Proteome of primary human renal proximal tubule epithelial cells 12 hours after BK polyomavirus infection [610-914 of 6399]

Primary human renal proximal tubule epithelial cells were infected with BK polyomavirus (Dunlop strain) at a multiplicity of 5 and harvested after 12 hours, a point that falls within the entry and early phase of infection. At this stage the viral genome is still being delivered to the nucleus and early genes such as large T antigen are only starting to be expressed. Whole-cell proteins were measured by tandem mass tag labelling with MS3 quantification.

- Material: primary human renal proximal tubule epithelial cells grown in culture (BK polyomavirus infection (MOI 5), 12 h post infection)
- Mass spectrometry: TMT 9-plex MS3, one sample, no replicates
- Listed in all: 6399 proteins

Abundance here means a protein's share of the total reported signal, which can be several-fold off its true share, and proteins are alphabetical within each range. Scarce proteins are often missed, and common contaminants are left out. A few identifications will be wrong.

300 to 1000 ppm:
gene name	accession	name
ABCE1	P61221	ATP-binding cassette sub-family E member 1
ACACA	Q13085	Acetyl-CoA carboxylase 1
AKR1A1	P14550	Aldo-keto reductase family 1 member A1
ALDH7A1	P49419	Alpha-aminoadipic semialdehyde dehydrogenase
ALDH9A1	P49189	4-trimethylaminobutyraldehyde dehydrogenase
AMPD2	Q01433	AMP deaminase 2
ANXA7	P20073	Annexin A7
APEH	C9JIF9	Acylamino-acid-releasing enzyme
ARPC3	O15145	Actin-related protein 2/3 complex subunit 3
ASPH	Q12797	Aspartyl/asparaginyl beta-hydroxylase
ATP2B1	P20020	Plasma membrane calcium-transporting ATPase 1
ATP6V0A1	Q93050	V-type proton ATPase 116 kDa subunit a 1
BDH2	Q9BUT1	Dehydrogenase/reductase SDR family member 6
BIN1	O00499	Myc box-dependent-interacting protein 1
BLMH	Q13867	Bleomycin hydrolase
BPNT1	O95861	3'(2'),5'-bisphosphate nucleotidase 1
CAPG	P40121	Macrophage-capping protein
CAPRIN1	Q14444	Caprin-1
CARMIL1	Q5VZK9	F-actin-uncapping protein LRRC16A
CBR3	O75828	Carbonyl reductase [NADPH] 3
CCAR2	Q8N163	Cell cycle and apoptosis regulator protein 2
CCDC93	Q567U6	Coiled-coil domain-containing protein 93
CCN1	O00622	CCN family member 1
CDH6	P55285	Cadherin-6
CHCHD3	C9JRZ6	MICOS complex subunit MIC19
CLINT1	Q14677	Clathrin interactor 1
CLUH	O75153	Clustered mitochondria protein homolog
CNP	P09543	2',3'-cyclic-nucleotide 3'-phosphodiesterase
COPS2	P61201	COP9 signalosome complex subunit 2
CSDE1	O75534	Cold shock domain-containing protein E1
CTNNB1	P35222	Catenin beta-1
CYB5R3	P00387	NADH-cytochrome b5 reductase 3
DCTN2	Q13561	Dynactin subunit 2
DDX19B	H3BQK0	ATP-dependent RNA helicase DDX19B
DNAJA2	O60884	DnaJ homolog subfamily A member 2
DNAJB11	Q9UBS4	DnaJ homolog subfamily B member 11
EHD1	Q9H4M9	EH domain-containing protein 1
EIF3B	P55884	Eukaryotic translation initiation factor 3 subunit B
EIF3C	Q99613	Eukaryotic translation initiation factor 3 subunit C
EIF3D	O15371	Eukaryotic translation initiation factor 3 subunit D
EIF3J	O75822	Eukaryotic translation initiation factor 3 subunit J
EIF3M	Q7L2H7	Eukaryotic translation initiation factor 3 subunit M
EMD	P50402	Emerin
ENO2	P09104	Gamma-enolase
EPS8L2	Q9H6S3	Epidermal growth factor receptor kinase substrate 8-like protein 2
ERP44	Q9BS26	Endoplasmic reticulum resident protein 44
ETF1	P62495	Eukaryotic peptide chain release factor subunit 1
FLOT2	E7EMK3	Flotillin-2
FUBP1	B4DT31	Far upstream element-binding protein 1
GATD3	P0DPI2	Glutamine amidotransferase-like class 1 domain-containing protein 3, mitochondrial
GLDC	P23378	Glycine dehydrogenase (decarboxylating), mitochondrial
GLG1	Q92896	Golgi apparatus protein 1
GRHPR	U3KQ56	Glyoxylate reductase/hydroxypyruvate reductase
GSS	P48637	Glutathione synthetase
GSTK1	Q9Y2Q3	Glutathione S-transferase kappa 1
GSTP1	P09211	Glutathione S-transferase P
H1-3	P16402	Histone H1.3
HEXA	H3BP20	Beta-hexosaminidase subunit alpha
HK2	P52789	Hexokinase-2
HNRNPH1	G8JLB6	Heterogeneous nuclear ribonucleoprotein H
HOOK1	Q9UJC3	Protein Hook homolog 1
IARS2	Q9NSE4	Isoleucine--tRNA ligase, mitochondrial
IFI16	Q16666	Gamma-interferon-inducible protein 16
KIF5B	P33176	Kinesin-1 heavy chain
LRBA	P50851	Lipopolysaccharide-responsive and beige-like anchor protein
MACROH2A2	Q9P0M6	Core histone macro-H2A.2
MARS1	P56192	Methionine--tRNA ligase, cytoplasmic
MAT2A	P31153	S-adenosylmethionine synthase isoform type-2
MTCL1	Q9Y4B5	Microtubule cross-linking factor 1
NCKAP1	Q9Y2A7	Nck-associated protein 1
NDUFC2	O95298	NADH dehydrogenase [ubiquinone] 1 subunit C2
NOLC1	Q14978	Nucleolar and coiled-body phosphoprotein 1
NOP2	P46087	28S rRNA (cytosine(4447)-C(5))-methyltransferase
NSUN2	Q08J23	RNA cytosine C(5)-methyltransferase NSUN2
NUP214	P35658	Nuclear pore complex protein Nup214
NUP54	Q7Z3B4	Nucleoporin p54
OGDH	E9PCR7	2-oxoglutarate dehydrogenase, mitochondrial
P4HA1	P13674	Prolyl 4-hydroxylase subunit alpha-1
PEBP1	P30086	Phosphatidylethanolamine-binding protein 1
PFKL	P17858	ATP-dependent 6-phosphofructokinase, liver type
PPL	O60437	Periplakin
PPP2R1A	P30153	Serine/threonine-protein phosphatase 2A 65 kDa regulatory subunit A alpha isoform
PRDX3	P30048	Thioredoxin-dependent peroxide reductase, mitochondrial
PRKAG1	P54619	5'-AMP-activated protein kinase subunit gamma-1
PRMT1	Q99873	Protein arginine N-methyltransferase 1
PSMA1	P25786	Proteasome subunit alpha type-1
PSMB8	P28062	Proteasome subunit beta type-8
PSMC5	P62195	26S proteasome regulatory subunit 8
PSPC1	Q8WXF1	Paraspeckle component 1
RAB3GAP1	Q15042	Rab3 GTPase-activating protein catalytic subunit
RALY	Q9UKM9	RNA-binding protein Raly
REEP5	Q00765	Receptor expression-enhancing protein 5
RPL14	P50914	Large ribosomal subunit protein eL14
RPL15	P61313	Large ribosomal subunit protein eL15
RPL29	P47914	Large ribosomal subunit protein eL29
RPS18	P62269	Small ribosomal subunit protein uS13
RPS21	P63220	Small ribosomal subunit protein eS21
RPS6KA3	P51812	Ribosomal protein S6 kinase alpha-3
RTRAF	Q9Y224	RNA transcription, translation and transport factor protein
SBDS	Q9Y3A5	Ribosome maturation protein SBDS
SCARB2	Q14108	Lysosome membrane protein 2
SEC23IP	Q9Y6Y8	SEC23-interacting protein
SERPINB6	P35237	Serpin B6
SERPINE1	P05121	Plasminogen activator inhibitor 1
SF3B3	Q15393	Splicing factor 3B subunit 3
SH3BGRL3	Q9H299	SH3 domain-binding glutamic acid-rich-like protein 3
SIAE	Q9HAT2	Sialate O-acetylesterase
SLC25A5	P05141	ADP/ATP translocase 2
SLK	Q9H2G2	STE20-like serine/threonine-protein kinase
SOD1	P00441	Superoxide dismutase [Cu-Zn]
SPTBN2	O15020	Spectrin beta chain, non-erythrocytic 2
SRP54	P61011	Signal recognition particle subunit SRP54
SUCLA2	Q9P2R7	Succinate--CoA ligase [ADP-forming] subunit beta, mitochondrial
SUCLG1	P53597	Succinate--CoA ligase [ADP/GDP-forming] subunit alpha, mitochondrial
TBRG4	Q969Z0	FAST kinase domain-containing protein 4
TOP2B	Q02880	DNA topoisomerase 2-beta
TRAP1	Q12931	Heat shock protein 75 kDa, mitochondrial
TRIP11	Q15643	Thyroid receptor-interacting protein 11
TUBA1B	P68363	Tubulin alpha-1B chain
TUBB	P07437	Tubulin beta chain
USP9X	Q93008	Ubiquitin carboxyl-terminal hydrolase 9X
VARS1	P26640	Valine--tRNA ligase
VAT1	Q99536	Synaptic vesicle membrane protein VAT-1 homolog
WARS1	P23381	Tryptophan--tRNA ligase, cytoplasmic
XPO1	O14980	Exportin-1

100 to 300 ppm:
gene name	accession	name
ACAA2	P42765	3-ketoacyl-CoA thiolase, mitochondrial
ACAD9	Q9H845	Complex I assembly factor ACAD9, mitochondrial
ACAT2	Q9BWD1	Acetyl-CoA acetyltransferase, cytosolic
ACOT7	O00154	Cytosolic acyl coenzyme A thioester hydrolase
ACOX1	Q15067	Peroxisomal acyl-coenzyme A oxidase 1
ADK	P55263	Adenosine kinase
AIMP1	Q12904	Aminoacyl tRNA synthase complex-interacting multifunctional protein 1
AK3	Q9UIJ7	GTP:AMP phosphotransferase AK3, mitochondrial
AP3B1	O00203	AP-3 complex subunit beta-1
AP3D1	O14617	AP-3 complex subunit delta-1
APLP2	Q06481	Amyloid beta precursor like protein 2
ARHGEF12	Q9NZN5	Rho guanine nucleotide exchange factor 12
ARPC5	O15511	Actin-related protein 2/3 complex subunit 5
ASAH1	Q13510	Acid ceramidase
ATL3	Q6DD88	Atlastin-3
ATP5IF1	Q9UII2	ATPase inhibitor, mitochondrial
ATP5MG	O75964	ATP synthase F(0) complex subunit g, mitochondrial
ATP5PD	O75947	ATP synthase peripheral stalk subunit d, mitochondrial
ATP5PF	P18859	ATP synthase peripheral stalk subunit F6, mitochondrial
ATP6V1C1	P21283	V-type proton ATPase subunit C 1
BAIAP2L1	Q9UHR4	BAR/IMD domain-containing adapter protein 2-like 1
BTF3	P20290	Transcription factor BTF3
CA2	P00918	Carbonic anhydrase 2
CAB39	Q9Y376	Calcium-binding protein 39
CAMK2D	E9PF82	Calcium/calmodulin-dependent protein kinase type II subunit delta
CARS1	P49589	Cysteine--tRNA ligase, cytoplasmic
CHD4	Q14839	Chromodomain-helicase-DNA-binding protein 4
CLASP1	Q7Z460	CLIP-associating protein 1
CLIP2	Q9UDT6	CAP-Gly domain-containing linker protein 2
CMPK1	P30085	UMP-CMP kinase
COPS4	Q9BT78	COP9 signalosome complex subunit 4
CPT2	P23786	Carnitine O-palmitoyltransferase 2, mitochondrial
CSE1L	P55060	Exportin-2
CTSA	P10619	Lysosomal protective protein
DAB2	P98082	Disabled homolog 2
DDAH1	O94760	N(G),N(G)-dimethylarginine dimethylaminohydrolase 1
DNAJC7	Q99615	DnaJ homolog subfamily C member 7
DNM3	Q9UQ16	Dynamin-3
DPYSL3	Q14195	Dihydropyrimidinase-related protein 3
DYNC1LI2	O43237	Cytoplasmic dynein 1 light intermediate chain 2
EFL1	Q7Z2Z2	Elongation factor-like GTPase 1
EIF3L	B0QY89	Eukaryotic translation initiation factor 3 subunit L
ELOA	Q14241	Elongin-A
EML4	B5MBZ0	Echinoderm microtubule-associated protein-like 4
ERH	P84090	Enhancer of rudimentary homolog
ERLIN1	O75477	Erlin-1
ESYT1	Q9BSJ8	Extended synaptotagmin-1
ETFA	P13804	Electron transfer flavoprotein subunit alpha, mitochondrial
ETFB	P38117	Electron transfer flavoprotein subunit beta
EWSR1	Q01844	RNA-binding protein EWS
EXOC2	Q96KP1	Exocyst complex component 2
EXOC5	O00471	Exocyst complex component 5
FAT1	Q14517	Protocadherin Fat 1
FTL	P02792	Ferritin light chain
G3BP1	Q13283	Ras GTPase-activating protein-binding protein 1
GDI1	P31150	Rab GDP dissociation inhibitor alpha
GMDS	O60547	GDP-mannose 4,6 dehydratase
GMFB	P60983	Glia maturation factor beta
GMPS	P49915	GMP synthase [glutamine-hydrolyzing]
GNAI2	P04899	Guanine nucleotide-binding protein G(i) subunit alpha-2
GNG12	Q9UBI6	Guanine nucleotide-binding protein G(I)/G(S)/G(O) subunit gamma-12
GOLGA3	Q08378	Golgin subfamily A member 3
GSR	P00390	Glutathione reductase, mitochondrial
GTF2I	P78347	General transcription factor II-I
H2AX	P16104	Histone H2AX
H2AZ1	P0C0S5	Histone H2A.Z
HADH	Q16836	Hydroxyacyl-coenzyme A dehydrogenase, mitochondrial
HARS1	P12081	Histidine--tRNA ligase, cytoplasmic
HCFC1	A6NEM2	Host cell factor 1
HGS	O14964	Hepatocyte growth factor-regulated tyrosine kinase substrate
HINT1	P49773	Adenosine 5'-monophosphoramidase HINT1
HMGCL	P35914	Hydroxymethylglutaryl-CoA lyase, mitochondrial
HNRNPA1	P09651	Heterogeneous nuclear ribonucleoprotein A1
HP1BP3	Q5SSJ5	Heterochromatin protein 1-binding protein 3
HSD17B12	Q53GQ0	Very-long-chain 3-oxoacyl-CoA reductase
IPO5	O00410	Importin-5
KARS1	Q15046	Lysine--tRNA ligase
KIAA1217	Q5T5P2	Sickle tail protein homolog
KPNB1	Q14974	Importin subunit beta-1
KYAT3	Q6YP21	Kynurenine--oxoglutarate transaminase 3
LASP1	Q14847	LIM and SH3 domain protein 1
LETM1	O95202	Mitochondrial proton/calcium exchanger protein
LPP	Q93052	Lipoma-preferred partner
LRPAP1	P30533	Alpha-2-macroglobulin receptor-associated protein
LRRC47	Q8N1G4	Leucine-rich repeat-containing protein 47
LUC7L3	J3KPP4	Luc7-like protein 3
MANF	P55145	Mesencephalic astrocyte-derived neurotrophic factor
MT-ATP8	P03928	ATP synthase F(0) complex subunit 8
MTREX	P42285	Exosome RNA helicase MTR4
MYBBP1A	Q9BQG0	Myb-binding protein 1A
MYDGF	Q969H8	Myeloid-derived growth factor
NAT10	Q9H0A0	RNA cytidine acetyltransferase
NMT1	P30419	Glycylpeptide N-tetradecanoyltransferase 1
NUDT9	Q9BW91	ADP-ribose pyrophosphatase, mitochondrial
NUP205	Q92621	Nuclear pore complex protein Nup205
NUP93	Q8N1F7	Nuclear pore complex protein Nup93
OSBP	P22059	Oxysterol-binding protein 1
PALM2AKAP2	Q9Y2D5	PALM2-AKAP2 fusion protein
PCCB	E7EX59	Propionyl-CoA carboxylase beta chain, mitochondrial
PCNA	P12004	Proliferating cell nuclear antigen
PDHB	P11177	Pyruvate dehydrogenase E1 component subunit beta, mitochondrial
PDIA6	Q15084	Protein disulfide-isomerase A6
PEPD	P12955	Xaa-Pro dipeptidase
PFAS	O15067	Phosphoribosylformylglycinamidine synthase
PGM2	Q96G03	Phosphopentomutase
PGM3	O95394	Phosphoacetylglucosamine mutase
PHB1	P35232	Prohibitin 1
PIK3C2A	O00443	Phosphatidylinositol 4-phosphate 3-kinase C2 domain-containing subunit alpha
PITPNA	Q00169	Phosphatidylinositol transfer protein alpha isoform
PMPCB	O75439	Mitochondrial-processing peptidase subunit beta
PNPLA6	Q8IY17	Patatin-like phospholipase domain-containing protein 6
PPME1	Q9Y570	Protein phosphatase methylesterase 1
PREP	P48147	Prolyl endopeptidase
PRPF6	O94906	Pre-mRNA-processing factor 6
PSMB10	P40306	Proteasome subunit beta type-10
PSMB7	Q99436	Proteasome subunit beta type-7
PSMC2	P35998	26S proteasome regulatory subunit 7
PSMC6	P62333	26S proteasome regulatory subunit 10B
PSMD11	O00231	26S proteasome non-ATPase regulatory subunit 11
PSME1	Q06323	Proteasome activator complex subunit 1
PTER	Q96BW5	N-acetyltaurine hydrolase
PTPN1	P18031	Tyrosine-protein phosphatase non-receptor type 1
PTPN12	Q05209	Tyrosine-protein phosphatase non-receptor type 12
PXN	P49023	Paxillin
QPRT	Q15274	Nicotinate-nucleotide pyrophosphorylase [carboxylating]
RAB11B	Q15907	Ras-related protein Rab-11B
RAB1A	P62820	Ras-related protein Rab-1A
RAB7A	P51149	Ras-related protein Rab-7a
RACK1	P63244	Small ribosomal subunit protein RACK1
RALB	P11234	Ras-related protein Ral-B
RAN	J3KQE5	GTP-binding nuclear protein Ran
RBM4	Q9BWF3	RNA-binding protein 4
RECQL	P46063	ATP-dependent DNA helicase Q1
RNH1	P13489	Ribonuclease inhibitor
ROCK1	Q13464	Rho-associated protein kinase 1
RPL12	P30050	Large ribosomal subunit protein uL11
RPL24	P83731	Large ribosomal subunit protein eL24
RPL28	P46779	Large ribosomal subunit protein eL28
RPS17	P08708	Small ribosomal subunit protein eS17
RPS24	P62847	Small ribosomal subunit protein eS24
RRP12	Q5JTH9	RRP12-like protein
RUFY1	Q96T51	RUN and FYVE domain-containing protein 1
SACM1L	Q9NTJ5	Phosphatidylinositol-3-phosphatase SAC1
SCFD1	Q8WVM8	Sec1 family domain-containing protein 1
SCIN	Q9Y6U3	Scinderin
SDHA	P31040	Succinate dehydrogenase [ubiquinone] flavoprotein subunit, mitochondrial
SEC23A	Q15436	Protein transport protein Sec23A
SH3PXD2B	A1X283	SH3 and PX domain-containing protein 2B
SLC25A1	P53007	Tricarboxylate transport protein, mitochondrial
SMARCA1	P28370	SWI/SNF-related matrix-associated actin-dependent regulator of chromatin subfamily A member 1
SMC3	Q9UQE7	Structural maintenance of chromosomes protein 3
SNRPA	P09012	U1 small nuclear ribonucleoprotein A
SPCS2	E9PI68	Signal peptidase complex subunit 2
SRP68	Q9UHB9	Signal recognition particle subunit SRP68
SRRT	Q9BXP5	Serrate RNA effector molecule homolog
STIM1	Q13586	Stromal interaction molecule 1
STRAP	Q9Y3F4	Serine-threonine kinase receptor-associated protein
STXBP3	O00186	Syntaxin-binding protein 3
SUGT1	Q9Y2Z0	Protein SGT1 homolog
SVIL	O95425	Supervillin
TARS1	P26639	Threonine--tRNA ligase 1, cytoplasmic
TBCA	E5RJD8	Tubulin-specific chaperone A
TCERG1	O14776	Transcription elongation regulator 1
TPMT	P51580	Thiopurine S-methyltransferase
TSFM	P43897	Elongation factor Ts, mitochondrial
TSG101	Q99816	Tumor susceptibility gene 101 protein
TUBB6	Q9BUF5	Tubulin beta-6 chain
TXNRD1	Q16881	Thioredoxin reductase 1, cytoplasmic
UACA	Q9BZF9	Uveal autoantigen with coiled-coil domains and ankyrin repeats
UCHL1	P09936	Ubiquitin carboxyl-terminal hydrolase isozyme L1
UPF1	Q92900	Regulator of nonsense transcripts 1
UQCRC2	P22695	Cytochrome b-c1 complex subunit 2, mitochondrial
USP47	Q96K76	Ubiquitin carboxyl-terminal hydrolase 47
VAPB	O95292	Vesicle-associated membrane protein-associated protein B/C
VCAN	P13611	Versican core protein
VDAC2	P45880	Non-selective voltage-gated ion channel VDAC2
VPS29	F8VXU5	Vacuolar protein sorting-associated protein 29
XPNPEP1	Q9NQW7	Xaa-Pro aminopeptidase 1
XRN2	Q9H0D6	5'-3' exoribonuclease 2
ZNF638	Q14966	Zinc finger protein 638